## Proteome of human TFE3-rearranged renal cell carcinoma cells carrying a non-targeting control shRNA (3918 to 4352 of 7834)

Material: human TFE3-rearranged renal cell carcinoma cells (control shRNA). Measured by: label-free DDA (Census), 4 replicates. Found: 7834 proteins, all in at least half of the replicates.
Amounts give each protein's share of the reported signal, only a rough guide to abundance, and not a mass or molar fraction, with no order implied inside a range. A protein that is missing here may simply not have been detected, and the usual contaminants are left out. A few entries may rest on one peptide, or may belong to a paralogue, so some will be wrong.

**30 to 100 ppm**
- AAGAB
- ABCB6
- ABL1
- ABLIM3
- ABRAXAS1
- ACACB
- ACAP2
- ACOX1
- ACP2
- ACTR10
- ADGRB3
- ADISSP
- AFAP1L1
- AFF1
- AFG1L
- AGA
- AGAP3
- AGL
- AGO4
- AKNA
- ALG9
- ANKRD13A
- ANKS1A
- ANP32B
- AP1M2
- APLP2
- APPL2
- ARAF
- ARFIP2
- ARHGAP18
- ARHGEF5
- ARL6IP4
- ASAP2
- ATG16L1
- ATN1
- ATXN1
- AVL9
- AXL
- B3GAT3
- BACC1
- BANP
- BAP1
- BCKDHA
- BCL7C
- BLTP3B
- BMP2K
- BRAP
- BRPF1
- C16orf87
- C17orf75
- C18orf32
- C19orf25
- C1GALT1
- C9orf78
- CAAP1
- CADM1
- CAMK2B
- CC2D1B
- CCDC134
- CCNT1
- CDC23
- CDC27
- CDK16
- CGGBP1
- CHCHD6
- CHMP1A
- CHMP2A
- CHST11
- CILK1
- CIP2A
- CKAP2L
- CLASRP
- CLCN3
- CMTM6
- COA3
- COG3
- COP1
- COPS7A
- COQ9
- COX7B
- CPNE1
- CPNE7
- CSNK1G3
- CSTF1
- CTDP1
- CTHRC1
- CTSC
- CTTNBP2NL
- CUSTOS
- CYBA
- DCUN1D3
- DDAH1
- DERL1
- DHX33
- DHX40
- DIMT1
- DNAAF5
- DNPEP
- DNPH1
- DSN1
- DVL2
- DYNC2I1
- EEF1E1
- EFR3A
- EIF4ENIF1
- EMC10
- EMC4
- EMG1
- EPC1
- EPCAM
- EPG5
- ERCC3
- ETAA1
- EVL
- EXOC1
- EXOC8
- EXOSC1
- FAM114A1
- FAM83H
- FAM91A1
- FAR1
- FGFR1OP2
- FLCN
- FN3K
- FOCAD
- FTH1
- FUT8
- GAA
- GALK1
- GET3
- GFRA1
- GGA3
- GGT2P
- GK3
- GLB1L
- GLIPR1
- GNAT3
- GNL3L
- GOSR1
- GPATCH11
- GSTM3
- GTF2E1
- GTF2H2C
- GUK1
- GYG1
- HACE1
- HELZ2
- HMGXB3
- HOOK3
- IL6ST
- ING4
- INTS11
- IPO11
- IQGAP2
- IRF2BP2
- IRS2
- ITM2B
- JADE1
- KIF3B
- KIN
- KIT
- KTI12
- LAMTOR1
- LANCL2
- LCLAT1
- LCMT2
- LCORL
- LDAH
- LENG8
- LMCD1
- LPCAT2
- LPCAT4
- LRRC1
- LRSAM1
- MACO1
- MAGI1
- MAP3K2
- MAP3K3
- MARCHF6
- MCAT
- MDK
- MED23
- MEPCE
- METTL9
- MFSD10
- MGAT1
- MINPP1
- MLH1
- MOB4
- MPEG1
- MRPL20
- MRPL34
- MRPL41
- MRPL43
- MRPS34
- MRPS6
- MT-ND3
- MTM1
- MTNAP1
- NAA40
- NAXE
- NDUFB8
- NDUFS6
- NDUFV3
- NFRKB
- NIPA1
- NLGN2
- NLRX1
- NMI
- NSMAF
- NT5DC2
- OPA3
- ORC2
- OSBPL3
- OSTM1
- OTUD4
- PALB2
- PAPOLA
- PATJ
- PAXX
- PBDC1
- PDE12
- PDP1
- PEX11B
- PFDN6
- PIGBOS1
- PIGK
- PIP4K2C
- PLCG2
- PLCH1
- PLPP2
- POLR3B
- PPM1H
- PPP1R8
- PPP2R5A
- PPP2R5D
- PPP5C
- PQBP1
- PRKAA1
- PRKAG2
- PRKCE
- PRKRA
- PRNP
- PSMB10
- PSME3IP1
- PTGES
- PTPN13
- PTPRE
- PXN
- PYHIN1
- QSOX2
- RAB22A
- RAB24
- RAB2B
- RAB38
- RAB9A
- RABL3
- RANBP6
- RANBP9
- RBBP5
- RBM15B
- RBMS2
- RCN2
- RCOR2
- REEP3
- RELCH
- REXO4
- RHOBTB3
- RHOT2
- RPTOR
- RTKN
- RYBP
- SAR1B
- SBF1
- SCAMP4
- SCIN
- SEC24A
- SEC61G
- SEMA7A
- SERINC1
- SERPINE1
- SETDB1
- SFT2D2
- SH3BP5L
- SH3GLB2
- SHC1
- SIPA1L2
- SLC19A2
- SLC39A7
- SLC4A1AP
- SLC5A3
- SLC9A7
- SMTN
- SNAP29
- SNX11
- SORBS3
- SP140L
- SPATS2
- SPCS1
- SPIRE1
- SREK1
- ST3GAL4
- STAMBP
- STAT6
- STK33
- STK4
- STX4
- SURF1
- SUZ12
- TAB2
- TAF3
- TAF7
- TAF9B
- TBC1D8B
- TDRKH
- TENT4B
- TGM4
- TIMM10
- TIMM21
- TIMM23
- TIMM8B
- TK1
- TLK2
- TMED5
- TMEM132A
- TMEM242
- TMEM65
- TMEM87B
- TMEM9
- TMOD1
- TNPO3
- TP53BP2
- TPD52L1
- TRIM3
- TRMT1
- TSPAN10
- TTC5
- TUBGCP2
- TWF2
- U2AF1L4
- UBE2E1
- UBE2M
- UBE2Z
- UNC93B1
- USP4
- VAV2
- VTA1
- VTI1A
- VTI1B
- WARS2
- WDR81
- WDR82
- WLS
- YIPF5
- YY1AP1
- ZBTB20
- ZC3H7B
- ZNF512B
- ZNF593
- ZNF800
- ZNF830

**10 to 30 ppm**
- ARPC5L
- BORCS5
- BTF3L4
- C19orf47
- CD274
- CDC40
- CENPU
- CETN1
- CTNNAL1
- DBR1
- DENND5A
- DNAJA3
- DSE
- EHMT1
- EIF2AK3
- ELMO2
- EPHA4
- ERCC5
- FAM114A2
- FAS
- FBXO22
- FKBP2
- GFM2
- GK
- GLDC
- HASPIN
- HCFC2
- HEXIM1
- HSBP1
- JMY
- JTB
- KDM3A
- KIF22
- LOX
- MELK
- MIER1
- MLH3
- MMS19
- MRPL23
- NAT14
- NCAPG2
- NELFA
- NR3C1
- NRK
- ORMDL1
- OXA1L
- PLBD2
- PPM1B
- PPP2R5E
- PSPH
- PTPRD
- PYCARD
- RPS23
- RPS29
- SCPEP1
- SEC11A
- SGSH
- SNUPN
- SNX12
- SNX30
- STK3
- TCF12
- TCIRG1
- TNS1
- TOMM5
- TRIM56
- TRMT2A
- TYW1B
- UBR7
- USF2
- UTP14C
- VEZF1
- WDFY3
- ZEB2